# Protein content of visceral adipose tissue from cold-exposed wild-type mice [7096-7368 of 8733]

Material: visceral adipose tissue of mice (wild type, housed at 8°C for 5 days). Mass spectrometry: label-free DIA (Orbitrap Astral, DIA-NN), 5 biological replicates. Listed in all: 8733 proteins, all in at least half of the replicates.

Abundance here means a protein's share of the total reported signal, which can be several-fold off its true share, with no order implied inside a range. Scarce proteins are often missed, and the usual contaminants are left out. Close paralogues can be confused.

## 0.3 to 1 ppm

| Symbol | Accession | Protein |
| --- | --- | --- |
| Adam12 | Q61824 | Disintegrin and metalloproteinase domain-containing protein 12 |
| Ank3 | G5E8K5 | Ankyrin-3 |
| Arb2a | Q3TNH5 | Cotranscriptional regulator ARB2A |
| Atf7ip | Q7TT18 | Activating transcription factor 7-interacting protein 1 |
| Bacc1 | Q9DCT6 | BPTF-associated chromatin complex component 1 |
| Ccdc85b | Q6PDY0 | Coiled-coil domain-containing protein 85B |
| Ccpg1 | Q640L3 | Cell cycle progression protein 1 |
| Ccser2 | Q3UHI0 | Serine-rich coiled-coil domain-containing protein 2 |
| Ceacam1 | P31809 | Cell adhesion molecule CEACAM1 |
| Crtc2 | Q3U182 | CREB-regulated transcription coactivator 2 |
| Ctsg | P28293 | Cathepsin G |
| Cyp3a13 | Q64464 | Cytochrome P450 3A13 |
| Daxx | O35613 | Death domain-associated protein 6 |
| Dennd1b | Q3U1T9 | DENN domain-containing protein 1B |
| Dyrk1b | Q9Z188 | Dual specificity tyrosine-phosphorylation-regulated kinase 1B |
| Erbb2 | P70424 | Receptor tyrosine-protein kinase erbB-2 |
| Evi2b | Q8VD58 | Protein EVI2B |
| Eya3 | P97480 | Protein phosphatase EYA3 |
| Fastkd5 | Q7TMV3 | FAST kinase domain-containing protein 5, mitochondrial |
| Fkbp1b | Q9Z2I2 | Peptidyl-prolyl cis-trans isomerase FKBP1B |
| Frmd4a | Q8BIE6 | FERM domain-containing protein 4A |
| Fzd4 | Q61088 | Frizzled-4 |
| Glcci1 | Q8K3I9 | Glucocorticoid-induced transcript 1 protein |
| Gng7 | Q61016 | Guanine nucleotide-binding protein G(I)/G(S)/G(O) subunit gamma-7 |
| Golt1b | Q9CR60 | Vesicle transport protein GOT1B |
| Gp5 | O08742 | Platelet glycoprotein V |
| Homer1 | Q9Z2Y3 | Homer protein homolog 1 |
| Hsd17b13 | Q8VCR2 | 17-beta-hydroxysteroid dehydrogenase 13 |
| Hsd3b3 | P26150 | 3 beta-hydroxysteroid dehydrogenase/Delta 5-->4-isomerase type 3 |
| Kmt2d | Q6PDK2 | Histone-lysine N-methyltransferase 2D |
| Lrrc75a | Q7TSF4 | Leucine-rich repeat-containing protein 75A |
| Lrrcc1 | Q69ZB0 | Leucine-rich repeat and coiled-coil domain-containing protein 1 |
| Map4k3 | Q99JP0 | Mitogen-activated protein kinase kinase kinase kinase 3 |
| Mapkapk5 | O54992 | MAP kinase-activated protein kinase 5 |
| Mettl17 | Q3U2U7 | Ribosome assembly protein METTL17, mitochondrial |
| Morc2a | Q69ZX6 | ATPase MORC2A |
| Mterf4 | Q8BVN4 | Transcription termination factor 4, mitochondrial |
| Mthfd2 | P18155 | Bifunctional methylenetetrahydrofolate dehydrogenase/cyclohydrolase, mitochondrial |
| Nabp2 | Q8R2Y9 | SOSS complex subunit B1 |
| Nav3 | Q80TN7 | Neuron navigator 3 |
| Nt5m | Q8VCE6 | 5'(3')-deoxyribonucleotidase, mitochondrial |
| Oaf | Q8QZR4 | Out at first protein homolog |
| P01811 | P01811 | Ig heavy chain V region UPC10 |
| Paxx | Q8K0Y7 | Protein PAXX |
| Pde1a | Q61481 | Dual specificity calcium/calmodulin-dependent 3',5'-cyclic nucleotide phosphodiesterase 1A |
| Phf1 | Q9Z1B8 | PHD finger protein 1 |
| Phf20l1 | Q8CCJ9 | PHD finger protein 20-like protein 1 |
| Plekho1 | Q9JIY0 | Pleckstrin homology domain-containing family O member 1 |
| Pm20d2 | A3KG59 | Xaa-Arg dipeptidase |
| Pogz | Q8BZH4 | Pogo transposable element with ZNF domain |
| Polg | P54099 | DNA polymerase subunit gamma-1 |
| Polr1d | P97304 | DNA-directed RNA polymerases I and III subunit RPAC2 |
| Pparg | P37238 | Peroxisome proliferator-activated receptor gamma |
| Prnd | Q9QUG3 | Prion-like protein doppel |
| Ptpn13 | Q64512 | Tyrosine-protein phosphatase non-receptor type 13 |
| Pycr1 | Q922W5 | Pyrroline-5-carboxylate reductase 1, mitochondrial |
| Rabl2 | E9Q9D5 | Rab-like protein 2A |
| Rbfox2 | Q8BP71 | RNA binding protein fox-1 homolog 2 |
| Rbm33 | Q9CXK9 | RNA-binding protein 33 |
| Rc3h1 | Q4VGL6 | Roquin-1 |
| Rfesd | Q8K2P6 | Rieske domain-containing protein |
| Rnaseh2c | Q9CQ18 | Ribonuclease H2 subunit C |
| Rspry1 | Q8BVR6 | RING finger and SPRY domain-containing protein 1 |
| Selenom | Q8VHC3 | Selenoprotein M |
| Sema3c | Q62181 | Semaphorin-3C |
| Slc14a1 | Q8VHL0 | Urea transporter 1 |
| Slc25a28 | Q8R0Z5 | Mitoferrin-2 |
| Slc38a2 | Q8CFE6 | Sodium-coupled neutral amino acid symporter 2 |
| Snx24 | Q9CRB0 | Sorting nexin-24 |
| Tcf7l1 | Q9Z1J1 | Transcription factor 7-like 1 |
| Tmem242 | Q8VCR3 | Transmembrane protein 242 |
| Top2a | Q01320 | DNA topoisomerase 2-alpha |
| Tsen54 | Q8C2A2 | tRNA-splicing endonuclease subunit Sen54 |
| Tusc1 | Q673H1 | Tumor suppressor candidate gene 1 protein homolog |
| Uqcc4 | Q6RUT7 | Ubiquinol-cytochrome c reductase complex assembly factor 4 |
| Urb1 | Q571H0 | Nucleolar pre-ribosomal-associated protein 1 |
| Usp38 | Q8BW70 | Ubiquitin carboxyl-terminal hydrolase 38 |
| Vps13b | Q80TY5 | Intermembrane lipid transfer protein VPS13B |
| Wipf2 | Q6PEV3 | WAS/WASL-interacting protein family member 2 |
| Zfyve19 | Q9DAZ9 | Abscission/NoCut checkpoint regulator |
| Zgpat | Q8VDM1 | Zinc finger CCCH-type with G patch domain-containing protein |

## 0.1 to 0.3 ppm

| Symbol | Accession | Name |
| --- | --- | --- |
| Aadat | Q9WVM8 | Kynurenine/alpha-aminoadipate aminotransferase, mitochondrial |
| Ackr1 | Q9QUI6 | Atypical chemokine receptor 1 |
| Acox2 | Q9QXD1 | Peroxisomal acyl-coenzyme A oxidase 2 |
| Acsbg1 | Q99PU5 | Long-chain-fatty-acid--CoA ligase ACSBG1 |
| Acvr1 | P37172 | Activin receptor type-1 |
| Akt3 | Q9WUA6 | RAC-gamma serine/threonine-protein kinase |
| Alox12 | P39655 | Polyunsaturated fatty acid lipoxygenase ALOX12 |
| Ammecr1l | Q8JZZ6 | AMMECR1-like protein |
| Asah2 | Q9JHE3 | Neutral ceramidase |
| Asnsd1 | Q8BFS9 | Asparagine synthetase domain-containing protein 1 |
| Atad2 | Q8CDM1 | ATPase family AAA domain-containing protein 2 |
| Atat1 | Q8K341 | Alpha-tubulin N-acetyltransferase 1 |
| B4galt7 | Q8R087 | Beta-1,4-galactosyltransferase 7 |
| Bcl7c | O08664 | B-cell CLL/lymphoma 7 protein family member C |
| Btnl10 | Q9JK39 | Butyrophilin-like protein 10 |
| Ca12 | Q8CI85 | Carbonic anhydrase 12 |
| Ca7 | Q9ERQ8 | Carbonic anhydrase 7 |
| Camp | P51437 | Cathelicidin antimicrobial peptide |
| Ccdc141 | E9Q8Q6 | Coiled-coil domain-containing protein 141 |
| Ccl21a | P84444 | C-C motif chemokine 21a |
| Cd22 | P35329 | B-cell receptor CD22 |
| Cdadc1 | Q8BMD5 | Cytidine and dCMP deaminase domain-containing protein 1 |
| Cdk19 | Q8BWD8 | Cyclin-dependent kinase 19 |
| Cebpz | P53569 | CCAAT/enhancer-binding protein zeta |
| Chac2 | Q9CQG1 | Putative glutathione-specific gamma-glutamylcyclotransferase 2 |
| Chchd5 | Q9CQP3 | Coiled-coil-helix-coiled-coil-helix domain-containing protein 5 |
| Chst1 | Q9EQC0 | Carbohydrate sulfotransferase 1 |
| Clcn4 | Q61418 | H(+)/Cl(-) exchange transporter 4 |
| Cln3 | Q61124 | Battenin |
| Clstn1 | Q9EPL2 | Calsyntenin-1 |
| Cnot6l | Q8VEG6 | CCR4-NOT transcription complex subunit 6-like |
| Cox11 | Q6P8I6 | Cytochrome c oxidase assembly protein COX11, mitochondrial |
| Cpsf4 | Q8BQZ5 | Cleavage and polyadenylation specificity factor subunit 4 |
| Cracr2b | Q80ZJ8 | EF-hand calcium-binding domain-containing protein 4A |
| Crtc1 | Q68ED7 | CREB-regulated transcription coactivator 1 |
| Ctsw | P56203 | Cathepsin W |
| Cyp3a11 | Q64459 | Cytochrome P450 3A11 |
| Cys1 | Q8R4T1 | Cystin-1 |
| Dcp1b | Q3U564 | mRNA-decapping enzyme 1B |
| Dcun1d5 | Q9CXV9 | DCN1-like protein 5 |
| Ddx18 | Q8K363 | ATP-dependent RNA helicase DDX18 |
| Dipk1b | Q99ML4 | Divergent protein kinase domain 1B |
| Dnah17 | Q69Z23 | Dynein axonemal heavy chain 17 |
| Dnajc17 | Q91WT4 | DnaJ homolog subfamily C member 17 |
| Dnajc6 | Q80TZ3 | Auxilin |
| Dus2 | Q9D7B1 | tRNA-dihydrouridine(20) synthase [NAD(P)+]-like |
| Dync2li1 | Q8K0T2 | Cytoplasmic dynein 2 light intermediate chain 1 |
| Elf1 | Q60775 | ETS-related transcription factor Elf-1 |
| Ell | O08856 | RNA polymerase II elongation factor ELL |
| Eln | P54320 | Elastin |
| Elovl5 | Q8BHI7 | Very long chain fatty acid elongase 5 |
| Elp5 | Q99L85 | Elongator complex protein 5 |
| Ercc2 | O08811 | General transcription and DNA repair factor IIH helicase subunit XPD |
| Ess2 | O70279 | Splicing factor ESS-2 homolog |
| Evc2 | Q8K1G2 | Limbin |
| Farp2 | Q91VS8 | FERM, ARHGEF and pleckstrin domain-containing protein 2 |
| Fbxo33 | Q8VE08 | F-box only protein 33 |
| Fbxw5 | Q9QXW2 | F-box/WD repeat-containing protein 5 |
| Flrt3 | Q8BGT1 | Leucine-rich repeat transmembrane protein FLRT3 |
| Fmn1 | Q05860 | Formin-1 |
| Fzd7 | Q61090 | Frizzled-7 |
| Gfod2 | Q9CYH5 | Glucose-fructose oxidoreductase domain-containing protein 2 |
| Gga3 | Q8BMI3 | ADP-ribosylation factor-binding protein GGA3 |
| Gimap6 | Q8K349 | GTPase IMAP family member 6 |
| Gnl2 | Q99LH1 | Nucleolar GTP-binding protein 2 |
| Gpatch8 | A2A6A1 | G patch domain-containing protein 8 |
| Gtf2e1 | Q9D0D5 | General transcription factor IIE subunit 1 |
| Gtf2e2 | Q9D902 | General transcription factor IIE subunit 2 |
| Haus1 | Q8BHX1 | HAUS augmin-like complex subunit 1 |
| Haus5 | Q9D786 | HAUS augmin-like complex subunit 5 |
| Haus7 | Q8BKT8 | HAUS augmin-like complex subunit 7 |
| Heg1 | E9Q7X6 | Protein HEG homolog 1 |
| Hmgn3 | Q9DCB1 | High mobility group nucleosome-binding domain-containing protein 3 |
| Hus1 | Q8BQY8 | Checkpoint protein HUS1 |
| Hyal1 | Q91ZJ9 | Hyaluronidase-1 |
| Icoslg | Q9JHJ8 | ICOS ligand |
| Ifi203 | O35368 | Interferon-activable protein 203 |
| Ift172 | Q6VH22 | Intraflagellar transport protein 172 homolog |
| Ift80 | Q8K057 | Intraflagellar transport protein 80 homolog |
| Igf1r | Q60751 | Insulin-like growth factor 1 receptor |
| Ighmbp2 | P40694 | DNA-binding protein SMUBP-2 |
| Kat6a | Q8BZ21 | Histone acetyltransferase KAT6A |
| Kdm2a | P59997 | Lysine-specific demethylase 2A |
| Kifc3 | O35231 | Kinesin-like protein KIFC3 |
| Klc3 | Q91W40 | Kinesin light chain 3 |
| Krr1 | Q8BGA5 | KRR1 small subunit processome component homolog |
| Lrp10 | Q7TQH7 | Low-density lipoprotein receptor-related protein 10 |
| Lrp5 | Q91VN0 | Low-density lipoprotein receptor-related protein 5 |
| Mapk11 | Q9WUI1 | Mitogen-activated protein kinase 11 |
| Med12 | A2AGH6 | Mediator of RNA polymerase II transcription subunit 12 |
| Med15 | Q924H2 | Mediator of RNA polymerase II transcription subunit 15 |
| Meox2 | P32443 | Homeobox protein MOX-2 |
| Mier1 | Q5UAK0 | Mesoderm induction early response protein 1 |
| Mtmr14 | Q8VEL2 | Phosphatidylinositol-3,5-bisphosphate 3-phosphatase MTMR14 |
| Myo3b | Q1EG27 | Myosin-IIIb |
| Myo5b | P21271 | Unconventional myosin-Vb |
| Nacc1 | Q7TSZ8 | Nucleus accumbens-associated protein 1 |
| Ncapd2 | Q8K2Z4 | Condensin complex subunit 1 |
| Nenf | Q9CQ45 | Neudesin |
| Nkap | Q9D0F4 | NF-kappa-B-activating protein |
| Noc4l | Q8BHY2 | Nucleolar complex protein 4 homolog |
| Nr2f2 | P43135 | COUP transcription factor 2 |
| Nsmaf | O35242 | Protein FAN |
| Orai1 | Q8BWG9 | Calcium release-activated calcium channel protein 1 |
| Orc5 | Q9WUV0 | Origin recognition complex subunit 5 |
| Pan3 | Q640Q5 | PAN2-PAN3 deadenylation complex subunit Pan3 |
| Pard6b | Q9JK83 | Partitioning defective 6 homolog beta |
| Pcnx3 | Q8VI59 | Pecanex-like protein 3 |
| Pear1 | Q8VIK5 | Platelet endothelial aggregation receptor 1 |
| Pex39 | Q9D727 | Peroxisomal biogenesis factor 39 |
| Pfdn5 | Q9WU28 | Prefoldin subunit 5 |
| Phf14 | Q9D4H9 | PHD finger protein 14 |
| Pkp3 | Q9QY23 | Plakophilin-3 |
| Plekhh3 | Q8VCE9 | Pleckstrin homology domain-containing family H member 3 |
| Plxdc1 | Q91ZV7 | Plexin domain-containing protein 1 |
| Pomt1 | Q8R2R1 | Protein O-mannosyl-transferase 1 |
| Ppfia2 | Q8BSS9 | Liprin-alpha-2 |
| Ppp1r2 | Q9DCL8 | Protein phosphatase inhibitor 2 |
| Ppp4r3b | Q922R5 | Serine/threonine-protein phosphatase 4 regulatory subunit 3B |
| Pqbp1 | Q91VJ5 | Polyglutamine-binding protein 1 |
| Prrc2b | Q7TPM1 | Protein PRRC2B |
| Pstpip1 | P97814 | Proline-serine-threonine phosphatase-interacting protein 1 |
| Pyroxd1 | Q3TMV7 | Pyridine nucleotide-disulfide oxidoreductase domain-containing protein 1 |
| Q80X32 | Q80X32 | UPF0461 protein C5orf24 homolog |
| Rab11fip2 | G3XA57 | Rab11 family-interacting protein 2 |
| Ramac | Q9CQY2 | RNA guanine-N7 methyltransferase activating subunit |
| Rbm5 | Q91YE7 | RNA-binding protein 5 |
| Rcl1 | Q9JJT0 | RNA 3'-terminal phosphate cyclase-like protein |
| Recql | Q9Z129 | ATP-dependent DNA helicase Q1 |
| Reep4 | Q8K072 | Receptor expression-enhancing protein 4 |
| Rfc3 | Q8R323 | Replication factor C subunit 3 |
| Rhbdd1 | Q8BHC7 | Rhomboid-related protein 4 |
| Ric8b | Q80XE1 | Chaperone Ric-8B |
| Rilp | Q5ND29 | Rab-interacting lysosomal protein |
| Ripor2 | Q80U16 | Rho family-interacting cell polarization regulator 2 |
| Rnpepl1 | G5E872 | Aminopeptidase RNPEPL1 |
| Rtn4rl2 | Q7M6Z0 | Reticulon-4 receptor-like 2 |
| Sbk2 | P0C5K1 | Serine/threonine-protein kinase SBK2 |
| Sde2 | Q8K1J5 | Splicing regulator SDE2 |
| Sell | P18337 | L-selectin |
| Senp3 | Q9EP97 | Sentrin-specific protease 3 |
| Senp7 | Q8BUH8 | Sentrin-specific protease 7 |
| Sesn1 | P58006 | Sestrin-1 |
| Setd6 | Q9CWY3 | N-lysine methyltransferase SETD6 |
| Setdb1 | O88974 | Histone-lysine N-methyltransferase SETDB1 |
| Sft2d3 | Q9CSV6 | Vesicle transport protein SFT2C |
| Shfl | Q8CAK3 | Shiftless antiviral inhibitor of ribosomal frameshifting protein homolog |
| Slc20a2 | Q80UP8 | Sodium-dependent phosphate transporter 2 |
| Slc35a1 | Q61420 | CMP-sialic acid transporter |
| Slc36a1 | Q8K4D3 | Proton-coupled amino acid transporter 1 |
| Slc39a10 | Q6P5F6 | Zinc transporter ZIP10 |
| Slc67a1 | Q78KK3 | Solute carrier family 22 member 18 |
| Smarcd3 | Q6P9Z1 | SWI/SNF-related matrix-associated actin-dependent regulator of chromatin subfamily D member 3 |
| Snx16 | Q8C080 | Sorting nexin-16 |
| Speg | Q62407 | Striated muscle-specific serine/threonine-protein kinase |
| Ssc5d | Q8BV57 | Soluble scavenger receptor cysteine-rich domain-containing protein SSC5D |
| Syn2 | Q64332 | Synapsin-2 |
| Taf1 | Q80UV9 | Transcription initiation factor TFIID subunit 1 |
| Tdp2 | Q9JJX7 | Tyrosyl-DNA phosphodiesterase 2 |
| Tfcp2 | Q9ERA0 | Alpha-globin transcription factor CP2 |
| Thap11 | Q9JJD0 | THAP domain-containing protein 11 |
| Tle4 | Q62441 | Transducin-like enhancer protein 4 |
| Tlr13 | Q6R5N8 | Toll-like receptor 13 |
| Tmem260 | Q8BMD6 | Protein O-mannosyl-transferase TMEM260 |
| Tmem268 | Q8R239 | Transmembrane protein 268 |
| Tmem35b | Q3U0Y2 | Transmembrane protein 35B |
| Tmem9 | Q9CR23 | Proton-transporting V-type ATPase complex assembly regulator TMEM9 |
| Tmem94 | Q7TSH8 | Transmembrane protein 94 |
| Tnfaip1 | O70479 | BTB/POZ domain-containing adapter for CUL3-mediated RhoA degradation protein 2 |
| Tnfrsf10b | Q9QZM4 | Tumor necrosis factor receptor superfamily member 10B |
| Tnks | Q6PFX9 | Poly [ADP-ribose] polymerase tankyrase-1 |
| Trim2 | Q9ESN6 | Tripartite motif-containing protein 2 |
| Trpc4ap | Q9JLV2 | Short transient receptor potential channel 4-associated protein |
| Ttf2 | Q5NC05 | Transcription termination factor 2 |
| Txndc16 | Q7TN22 | Thioredoxin domain-containing protein 16 |
| Ubqln4 | Q99NB8 | Ubiquilin-4 |
| Ubxn7 | Q6P5G6 | UBX domain-containing protein 7 |
| Upb1 | Q8VC97 | Beta-ureidopropionase |
| Urm1 | Q9D2P4 | Ubiquitin-related modifier 1 |
| Usf1 | Q61069 | Upstream stimulatory factor 1 |
| Utp11 | Q9CZJ1 | Probable U3 small nucleolar RNA-associated protein 11 |
| Utp25 | Q8BTT6 | U3 small nucleolar RNA-associated protein 25 homolog |
| Vash1 | Q8C1W1 | Tubulinyl-Tyr carboxypeptidase 1 |
| Vav2 | Q60992 | Guanine nucleotide exchange factor VAV2 |
| Vps54 | Q5SPW0 | Vacuolar protein sorting-associated protein 54 |
| Wdr19 | Q3UGF1 | WD repeat-containing protein 19 |
| Xpa | Q64267 | DNA repair protein complementing XP-A cells homolog |
| Xpnpep2 | B1AVD1 | Xaa-Pro aminopeptidase 2 |
| Zfp36l2 | P23949 | mRNA decay activator protein ZFP36L2 |
| Zmym2 | Q9CU65 | Zinc finger MYM-type protein 2 |
| Znf583 | Q3V080 | Zinc finger protein 583 |
| Znhit2 | Q9QY66 | Zinc finger HIT domain-containing protein 2 |